EF-hand domain-containing protein (OsJ_08290) in Oryza sativa

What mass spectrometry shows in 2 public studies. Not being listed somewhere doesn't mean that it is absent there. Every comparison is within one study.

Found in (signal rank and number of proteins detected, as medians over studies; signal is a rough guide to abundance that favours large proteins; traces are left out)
* seed | rank 3000 of 6000 (1 study)
* leaf | rank 5100 of 7700 (2 studies, 5000 to 5100)

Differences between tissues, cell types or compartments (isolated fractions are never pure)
* Oryza sativa; seed vs leaf: 2x higher (n=3)